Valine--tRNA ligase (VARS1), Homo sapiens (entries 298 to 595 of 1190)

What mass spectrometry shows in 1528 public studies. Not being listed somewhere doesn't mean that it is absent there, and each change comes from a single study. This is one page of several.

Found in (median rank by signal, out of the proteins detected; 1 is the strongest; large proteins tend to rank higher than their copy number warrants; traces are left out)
* honeycomb cyst airway [no. 360 of 3500 (1 study)]
* Merkel cell carcinoma xenograft tumor (Homo sapiens with Mus musculus) [no. 620 of 11000 (1 study)]
* LUHMES cells [no. 420 of 4700 (2 studies, 400 to 430)]
* CA1 region of hippocampus [no. 440 of 5300 (1 study)]
* fibroblasts (Homo sapiens with human cytomegalovirus) [no. 490 of 6600 (1 study)]
* medulloblastoma tumor [no. 550 of 8300 (1 study)]
* BT-549 cells [no. 470 of 5900 (4 studies, 220 to 790)]
* VCaP cells [no. 490 of 6300 (2 studies, 300 to 670)]
* C-28/I2 cells [no. 380 of 3800 (1 study)]
* LPS141 cells [no. 500 of 6600 (1 study)]
* DKFZ-BT40 cells [no. 460 of 5600 (1 study)]
* iPS cells [no. 360 of 3400 (5 studies, 180 to 580)]
* ACHN cells [no. 360 of 3400 (1 study)]
* ovarian tumor [no. 530 of 7300 (3 studies, 420 to 1200)]
* iPSC-derived cardiac cells [no. 510 of 6800 (1 study)]
* dental pulp stem cells [no. 410 of 4400 (1 study)]
* kidney tubulointerstitium [no. 520 of 6800 (1 study)]
* 3D bone model [no. 370 of 3300 (1 study)]
* QBI-293 cells [no. 530 of 7000 (1 study)]
* H1688 cells [no. 300 of 2200 (1 study)]
* tumor pericytes [no. 480 of 5600 (1 study)]
* luminal progenitor cells [no. 490 of 5800 (1 study)]
* ChiPS4 cells [no. 400 of 3900 (1 study)]
* pleura [no. 480 of 5500 (1 study)]
* Caco-2 cells (Homo sapiens with Severe acute respiratory syndrome coronavirus 2) [no. 460 of 5100 (4 studies, 300 to 600)]
* MV4-11 cells [no. 520 of 6300 (6 studies, 210 to 720)]
* SK-MEL-28 cells [no. 540 of 7000 (2 studies, 270 to 820)]
* BT-474 cells [no. 500 of 5800 (4 studies, 170 to 840)]
* HepG2 cells [no. 510 of 6000 (20 studies, middle half 280 to 640)]
* iPSC-derived astrocytes (Homo sapiens with JC polyomavirus) [no. 570 of 7600 (1 study)]
* craniopharyngioma [no. 400 of 3600 (1 study)]
* H460 cells [no. 450 of 4800 (2 studies, 170 to 740)]
* AsPC-1 cells [no. 420 of 4000 (3 studies, 360 to 530)]
* RD cells (Homo sapiens with Enterovirus A71) [no. 340 of 2600 (1 study)]
* spleen [no. 380 of 3200 (1 study)]
* A549 cells (Homo sapiens with Human adenovirus C serotype 5) [no. 500 of 5600 (1 study)]
* prostate cancer cells [no. 560 of 7100 (3 studies, 530 to 880)]
* pericytes (Homo sapiens with Human immunodeficiency virus 1 with Severe acute respiratory syndrome coronavirus 2) [no. 540 of 6500 (1 study)]
* Expi293F cells [no. 390 of 3400 (1 study)]
* JHOC-5 cells [no. 550 of 6900 (2 studies, 490 to 610)]
* OSU-CLL cells [no. 190 of 840 (1 study)]
* ALL-SIL cells [no. 390 of 3300 (1 study)]
* HCC38 cells [no. 210 of 960 (1 study)]
* 786-O cells [no. 270 of 1600 (3 studies, 150 to 410)]
* iPSC-derived endothelial cells [no. 560 of 6700 (1 study)]
* H1299 cells [no. 580 of 7300 (3 studies, 500 to 610)]
* nasal epithelium ALI culture (Homo sapiens with Severe acute respiratory syndrome coronavirus 2) [no. 450 of 4300 (1 study)]
* colorectal tumor [no. 440 of 4000 (5 studies, 380 to 1200)]
* paraganglioma [no. 400 of 3500 (1 study)]
* 293T cells [no. 500 of 5400 (2 studies, 360 to 650)]
* BE(2)-C cells [no. 510 of 5400 (2 studies, 430 to 590)]
* peripheral blood leukemia cells [no. 520 of 5600 (3 studies, 400 to 550)]
* A375 cells [no. 510 of 5500 (15 studies, middle half 370 to 650)]
* CFPAC-1 cells [no. 320 of 2200 (2 studies, 290 to 360)]
* PC-3 and PC-3M cells [no. 360 of 2600 (1 study)]
* 2102Ep cells [no. 390 of 3200 (1 study)]
* RPE1 cells [no. 380 of 3000 (5 studies, 320 to 740)]
* imBMEP-A cells [no. 410 of 3500 (1 study)]
* trophectoderm-like cells [no. 650 of 8600 (1 study)]
* pancreatic cancer cells [no. 550 of 6300 (3 studies, 31 to 910)]
* colorectal cancer organoids [no. 550 of 6200 (3 studies, 210 to 950)]
* mammary epithelial and breast cancer cell lines [no. 460 of 4300 (1 study)]
* pericytes (Homo sapiens with Severe acute respiratory syndrome coronavirus 2) [no. 570 of 6500 (1 study)]
* trophectoderm stem cells [no. 380 of 3000 (1 study)]
* activated CD4+ T cells [no. 410 of 3400 (1 study)]
* SK-BR-3 cells [no. 530 of 5600 (3 studies, 120 to 1800)]
* T47D cells [no. 460 of 4300 (8 studies, middle half 180 to 540)]
* bone marrow mesenchymal stem cells [no. 530 of 5500 (2 studies, 340 to 720)]
* prostate cancer organoids [no. 600 of 7100 (1 study)]
* nasal epithelium ALI culture [no. 470 of 4300 (1 study)]
* bone marrow reticulocytes [no. 300 of 1700 (1 study)]
* skin fibroblasts [no. 450 of 3900 (10 studies, middle half 400 to 700)]
* HEK293T cells (Homo sapiens with Human immunodeficiency virus 2) [no. 200 of 820 (1 study)]
* valve interstitial cells [no. 620 of 7600 (1 study)]
* peripheral blood leukocytes [no. 460 of 4100 (1 study)]
* Flp-In 293 cells [no. 630 of 7700 (1 study)]
* H1944 cells [no. 370 of 2700 (1 study)]
* AML blasts [no. 550 of 5800 (2 studies, 530 to 580)]
* ES-2 cells [no. 500 of 4800 (1 study)]
* Caki-2 cells [no. 330 of 2100 (2 studies, 290 to 380)]
* triple-negative breast cancer cells [no. 350 of 2300 (1 study)]
* iPSC-derived microglia [no. 510 of 4800 (4 studies, 130 to 1100)]
* MKN cells [no. 350 of 2200 (1 study)]
* Ramos cells [no. 500 of 4500 (5 studies, 270 to 580)]
* BT40 cells [no. 510 of 4600 (1 study)]
* limbal epithelial stem cells [no. 480 of 4100 (1 study)]
* HEK293 cells [no. 540 of 5300 (54 studies, middle half 330 to 700)]
* blood outgrowth endothelial cells [no. 680 of 8300 (1 study)]
* AC16 cells (Homo sapiens with Severe acute respiratory syndrome coronavirus 2) [no. 500 of 4400 (1 study)]
* SK-N-BE(2)-C cells [no. 520 of 4700 (1 study)]
* pluripotent stem cells [no. 570 of 5600 (1 study)]
* HFFF-TERT fibroblasts (Homo sapiens with human cytomegalovirus) [no. 580 of 5800 (1 study)]
* peripheral blood AML blasts [no. 560 of 5500 (1 study)]
* HT-29 cells [no. 650 of 7100 (6 studies, 290 to 860)]
* MEG-01 cells [no. 650 of 7300 (2 studies, 510 to 800)]
* low-density neutrophils [no. 440 of 3200 (1 study)]
* aortic endothelial cells [no. 600 of 6100 (2 studies, 410 to 790)]
* midbrain organoids [no. 510 of 4400 (2 studies, 450 to 570)]
* MNT-1 cells [no. 580 of 5800 (2 studies, 160 to 1000)]
* H441 cells [no. 670 of 7600 (3 studies, 340 to 1100)]
* induced neurons [no. 590 of 5900 (5 studies, 400 to 890)]
* CD34+ bone marrow cells [no. 490 of 4100 (1 study)]
* PNT1A cells [no. 560 of 5300 (1 study)]
* A549 cells (Homo sapiens with Influenza A virus) [no. 650 of 7100 (4 studies, 390 to 700)]
* BJ fibroblasts [no. 380 of 2500 (1 study)]
* SW620 cells [no. 550 of 5000 (6 studies, 300 to 940)]
* WPMY-1 cells [no. 430 of 3100 (1 study)]
* OMM2.5 cells [no. 450 of 3400 (1 study)]
* AC16 cells [no. 620 of 6500 (2 studies, 570 to 680)]
* epithelial cells [no. 420 of 2900 (1 study)]
* ABC-1 cells [no. 450 of 3300 (1 study)]
* RD cells [no. 680 of 7700 (2 studies, 680 to 690)]
* CD4+CCR6+ T cells [no. 550 of 5000 (1 study)]
* pluripotent stem cell-derived neurons [no. 500 of 4100 (1 study)]
* low-grade serous ovarian carcinoma cell lines [no. 580 of 5500 (1 study)]
* kidney cortex [no. 530 of 4600 (2 studies, 440 to 620)]
* diffuse intrinsic pontine glioma cells [no. 400 of 2600 (1 study)]
* Ishikawa cells [no. 580 of 5400 (2 studies, 340 to 820)]
* H292 cells [no. 320 of 1700 (1 study)]
* memory T cells [no. 590 of 5500 (1 study)]
* dermal fibroblasts [no. 580 of 5300 (10 studies, middle half 450 to 940)]
* JSQ-3 cells [no. 460 of 3300 (1 study)]
* astrocytes [no. 500 of 4000 (3 studies, 470 to 720)]
* Ewing sarcoma cells [no. 680 of 7300 (1 study)]
* NB4 cells [no. 560 of 4900 (2 studies, 480 to 640)]
* HEK293T cells [no. 570 of 5100 (48 studies, middle half 380 to 710)]
* Jurkat cells [no. 620 of 5900 (18 studies, middle half 480 to 860)]
* thyroid gland [no. 510 of 4000 (3 studies, 470 to 800)]
* iPSC-derived cortical neurons [no. 600 of 5500 (2 studies, 410 to 780)]
* NUGC cells [no. 380 of 2200 (1 study)]
* liver endothelial cells [no. 740 of 8400 (1 study)]
* HFE cells [no. 330 of 1700 (1 study)]
* HEL cells [no. 600 of 5500 (1 study)]
* pancreatic tumor [no. 580 of 5100 (4 studies, 420 to 1100)]
* ECRF24 cells [no. 470 of 3300 (1 study)]
* pancreatic stellate cells [no. 430 of 2800 (2 studies, 410 to 450)]
* bone marrow mesenchymal progenitor cells [no. 480 of 3500 (1 study)]
* Purkinje cells [no. 480 of 3400 (1 study)]
* MDA-MB-415 cells [no. 520 of 4000 (1 study)]
* H1975 cells [no. 460 of 3000 (1 study)]
* PL45 cells [no. 420 of 2500 (1 study)]
* IMR-90 cells [no. 720 of 7500 (1 study)]
* SUIT-2 cells [no. 400 of 2300 (2 studies)]
* pancreatic β-like cell spheroids [no. 410 of 2400 (1 study)]
* UMRC-2 cells [no. 410 of 2400 (1 study)]
* HPAF-II cells [no. 440 of 2700 (3 studies, 430 to 460)]
* fibroblasts [no. 640 of 5700 (6 studies, 200 to 1200)]
* SUP-T1 cells [no. 440 of 2700 (2 studies, 230 to 640)]
* A549 cells [no. 660 of 6200 (32 studies, middle half 480 to 810)]
* HFE145 cells [no. 410 of 2400 (1 study)]
* SK-OV-3 cells [no. 560 of 4400 (4 studies, 300 to 680)]
* myoblasts [no. 440 of 2700 (2 studies, 340 to 540)]
* ACH-3P cells [no. 430 of 2600 (1 study)]
* astrocytes (Homo sapiens with Severe acute respiratory syndrome coronavirus 2) [no. 630 of 5600 (1 study)]
* HEK293T cells (Homo sapiens with Severe acute respiratory syndrome coronavirus 2) [no. 620 of 5200 (1 study)]
* naive T cells [no. 630 of 5400 (1 study)]
* intermediate monocytes [no. 550 of 4100 (1 study)]
* induced regulatory T cells [no. 500 of 3500 (1 study)]
* MKN45 cells [no. 420 of 2400 (1 study)]
* CD4+ T cells [no. 620 of 5200 (4 studies, 550 to 2200)]
* metastatic pancreatic ductal adenocarcinoma tumor [no. 720 of 7000 (1 study)]
* Huh7 cells (Homo sapiens with Severe acute respiratory syndrome coronavirus 2) [no. 670 of 5900 (2 studies, 240 to 1100)]
* brain endothelial cells [no. 800 of 8500 (1 study)]
* MelJuSo cells [no. 620 of 5000 (2 studies, 420 to 830)]
* SNU-475 cells [no. 280 of 1000 (1 study)]
* cortical plate [no. 450 of 2600 (1 study)]
* RCC4 cells [no. 710 of 6300 (1 study)]
* epidermis of skin equivalent [no. 540 of 3700 (1 study)]
* Huh-7 Lunet cells [no. 460 of 2700 (1 study)]
* bronchial epithelial cells [no. 540 of 3700 (3 studies, 370 to 810)]
* lung endothelial cells [no. 820 of 8500 (1 study)]
* iPSC-derived retinal pigment epithelium [no. 780 of 7600 (1 study)]
* LN-229 cells [no. 400 of 2000 (2 studies, 340 to 460)]
* U-87 MG cells [no. 650 of 5200 (4 studies, 320 to 1200)]
* myoblasts (Homo sapiens with Zika virus) [no. 520 of 3300 (1 study)]
* MCF10A cells [no. 530 of 3400 (11 studies, middle half 340 to 630)]
* OVSAHO cells [no. 640 of 5000 (1 study)]
* HPDE cells [no. 460 of 2500 (1 study)]
* MRC-5 cells [no. 540 of 3500 (3 studies, 230 to 750)]
* kidney endothelial cells [no. 840 of 8500 (1 study)]
* skin-derived mast cells [no. 590 of 4100 (1 study)]
* glioblastoma tumor [no. 520 of 3100 (1 study)]
* cartilage chondrocytes [no. 510 of 3100 (1 study)]
* endothelial colony forming cells [no. 840 of 8300 (1 study)]
* podocytes [no. 480 of 2700 (2 studies, 420 to 530)]
* A2780 cells [no. 790 of 7300 (3 studies, 740 to 1200)]
* hCMEC/D3 cells [no. 680 of 5500 (2 studies, 360 to 1000)]
* adrenal gland [no. 730 of 6300 (3 studies, 480 to 1400)]
* HEK293A cells [no. 610 of 4400 (1 study)]
* colon mucosa [no. 570 of 3700 (4 studies, 530 to 700)]
* osteosarcoma cells [no. 780 of 7100 (1 study)]
* HaCaT cells (Homo sapiens with Human alphaherpesvirus 1) [no. 710 of 5800 (1 study)]
* SQ20B cells [no. 530 of 3200 (1 study)]
* Caco-2 cells [no. 630 of 4500 (7 studies, 400 to 1300)]
* NCI-H23 cells [no. 690 of 5400 (2 studies, 340 to 1000)]
* granulosa cells [no. 590 of 4000 (4 studies, 290 to 870)]
* glioblastoma [no. 540 of 3200 (7 studies, 160 to 1500)]
* 143B cells [no. 640 of 4500 (1 study)]
* MCF7 cells [no. 620 of 4200 (35 studies, middle half 460 to 750)]
* bone marrow mesenchymal stromal cells [no. 660 of 4800 (2 studies, 390 to 930)]
* MIA PaCa-2 cells [no. 680 of 5100 (13 studies, middle half 460 to 720)]
* brainstem organoids [no. 520 of 3000 (1 study)]
* HLE-B3 cells [no. 650 of 4600 (1 study)]
* brown adipocytes [no. 530 of 3100 (1 study)]
* SK-HEP-1 cells [no. 580 of 3600 (1 study)]
* liver spheroids [no. 580 of 3700 (2 studies, 550 to 620)]
* umbilical vein endothelial cells [no. 620 of 4100 (6 studies, 440 to 1200)]
* intrahepatic cholangiocarcinoma cell lines [no. 500 of 2700 (1 study)]
* prefrontal cortex [no. 690 of 5100 (2 studies, 640 to 740)]
* colon organoids [no. 560 of 3300 (3 studies, 94 to 610)]
* macrophages [no. 580 of 3600 (2 studies, 400 to 760)]
* oral squamous cell carcinoma tissue [no. 400 of 1700 (1 study)]
* jejunal mucosa [no. 780 of 6400 (1 study)]
* stem cell-derived cardiomyocyte aggregates [no. 610 of 4000 (1 study)]
* astrocytes (Homo sapiens with Human immunodeficiency virus 1 with Severe acute respiratory syndrome coronavirus 2) [no. 720 of 5600 (1 study)]
* ARPE-19 cells [no. 790 of 6600 (2 studies, 420 to 1200)]
* VM-Cub-1 cells [no. 480 of 2400 (1 study)]
* cerebral organoids [no. 740 of 5700 (8 studies, middle half 600 to 990)]
* chronic lymphocytic leukemia cells [no. 600 of 3800 (3 studies, 280 to 800)]
* HFF-1 cells [no. 670 of 4700 (4 studies, 380 to 830)]
* LN-18 cells [no. 470 of 2300 (1 study)]
* HFF-1 cells (Homo sapiens with Monkeypox virus) [no. 540 of 3000 (1 study)]
* CD3+ T cells [no. 550 of 3100 (1 study)]
* CHLA-266 cells [no. 520 of 2700 (1 study)]
* conventional CD4+ T cells [no. 540 of 3000 (1 study)]
* SiHa cells (Homo sapiens with Human papillomavirus type 16) [no. 630 of 3900 (1 study)]
* cardiac endothelial cells [no. 920 of 8400 (1 study)]
* VL-17A cells [no. 780 of 6100 (1 study)]
* regulatory T cells [no. 560 of 3100 (1 study)]
* PANC-1 and stellate cell co-culture [no. 470 of 2200 (1 study)]
* bone marrow stromal cells [no. 540 of 2800 (2 studies, 520 to 550)]
* oral squamous cell carcinoma [no. 680 of 4600 (1 study)]
* liver metastasis [no. 850 of 7000 (1 study)]
* KM12 cells [no. 750 of 5500 (2 studies, 660 to 850)]
* foreskin fibroblasts [no. 560 of 3000 (3 studies, 470 to 1000)]
* A549 cells (Homo sapiens with Severe acute respiratory syndrome coronavirus 2) [no. 650 of 4100 (4 studies, 440 to 770)]
* breast tumor [no. 580 of 3200 (9 studies, middle half 510 to 840)]
* keratinocytes [no. 660 of 4100 (6 studies, 350 to 900)]
* hepatocytes [no. 610 of 3500 (7 studies, 510 to 1300)]
* KYSE-270 cells [no. 940 of 8300 (1 study)]
* KURAMOCHI cells [no. 740 of 5100 (1 study)]
* iPSC-derived cardiomyocytes [no. 710 of 4600 (8 studies, middle half 670 to 820)]
* iPSC-derived astrocytes [no. 860 of 6800 (4 studies, 670 to 1300)]
* NIH:OVCAR-3 cells [no. 740 of 4900 (1 study)]
* neural progenitor cells [no. 800 of 5700 (5 studies, 500 to 1400)]
* iPSC-derived podocytes [no. 620 of 3400 (1 study)]
* melanoma tumor [no. 550 of 2700 (1 study)]
* olfactory neuroepithelial cells [no. 580 of 2900 (1 study)]
* Hs68 cells [no. 360 of 1200 (1 study)]
* SK-N-SH cells (Homo sapiens with Japanese encephalitis virus) [no. 600 of 3200 (1 study)]
* OVCAR-3 cells [no. 990 of 8700 (2 studies, 560 to 1400)]
* CaOV3 cells [no. 760 of 5000 (1 study)]
* epithelium overlying fibroblastic foci [no. 540 of 2500 (1 study)]
* osteoblasts [no. 900 of 7100 (1 study)]
* QH cells [no. 640 of 3500 (1 study)]
* HT-1080 cells [no. 770 of 5000 (5 studies, 260 to 880)]
* HMC3 cells [no. 970 of 8100 (2 studies, 420 to 1500)]
* skin tumor [no. 870 of 6500 (1 study)]
* tonsil [no. 650 of 3600 (2 studies, 520 to 780)]
* neural stem cells [no. 1000 of 8400 (2 studies, 940 to 1000)]
* myotubes [no. 550 of 2500 (3 studies, 340 to 1400)]
* NT2 cells [no. 850 of 6100 (2 studies, 660 to 1000)]
* small airway [no. 560 of 2600 (1 study)]
* dermis [no. 550 of 2500 (2 studies, 310 to 780)]
* hESC-derived organoids [no. 930 of 7200 (1 study)]
* A549-ACE2 cells (Homo sapiens with Severe acute respiratory syndrome-related coronavirus) [no. 830 of 5700 (1 study)]
* bile duct [no. 750 of 4600 (1 study)]
* KGN cells [no. 700 of 4100 (3 studies, 560 to 840)]
* HSB-2 cells [no. 630 of 3300 (1 study)]
* hippocampal graft (Homo sapiens with Mus musculus) [no. 960 of 7600 (1 study)]
* colorectal adenoma [no. 800 of 5200 (2 studies, 760 to 830)]
* HGEK-16 gingival keratinocytes (Homo sapiens with Aggregatibacter aphrophilus with Aggregatibacter actinomycetemcomitans) [no. 640 of 3300 (1 study)]
* SGBS preadipocytes [no. 570 of 2600 (1 study)]
* T cells [no. 680 of 3700 (7 studies, 180 to 1100)]
* MCF7-TR cells [no. 400 of 1300 (1 study)]
* SNU-387 cells [no. 890 of 6300 (2 studies, 740 to 1000)]
* HCC1937 cells [no. 720 of 4100 (1 study)]
* mobilized peripheral blood CD34+ cells [no. 1000 of 8300 (1 study)]
* A431/CCKBR cells [no. 680 of 3500 (1 study)]
* dentate gyrus [no. 800 of 4900 (1 study)]
* leukemic stem/progenitor cells [no. 1000 of 7800 (1 study)]
* SK-N-SH cells (Homo sapiens with West Nile virus) [no. 650 of 3200 (1 study)]
* monocyte-derived dendritic cells [no. 530 of 2100 (1 study)]
* NBL-S cells [no. 710 of 3900 (1 study)]
* BeWo b30 cells [no. 730 of 4000 (1 study)]
* neural stem cell spheroids [no. 590 of 2600 (1 study)]
* mitral valve [no. 630 of 3000 (1 study)]
* breast [no. 590 of 2600 (5 studies, 270 to 1200)]
* HaCaT cells [no. 730 of 3900 (7 studies, 440 to 1100)]
* iPSC-derived cardiomyocyte differentiation culture [no. 760 of 4400 (1 study)]
* HGEK-16 gingival keratinocytes (Homo sapiens with Aggregatibacter aphrophilus) [no. 670 of 3300 (1 study)]
* pancreatic tumor stroma [no. 510 of 1900 (1 study)]
* HGEK-16 gingival keratinocytes [no. 660 of 3100 (1 study)]
* hepatocyte spheroids [no. 670 of 3200 (3 studies, 530 to 770)]
* HCC827 cells [no. 800 of 4500 (2 studies, 380 to 1200)]
* pancreatic stroma [no. 530 of 2000 (1 study)]
* monocyte-derived macrophages [no. 750 of 3900 (10 studies, middle half 510 to 1200)]
* SW480 cells [no. 970 of 6500 (9 studies, middle half 490 to 1400)]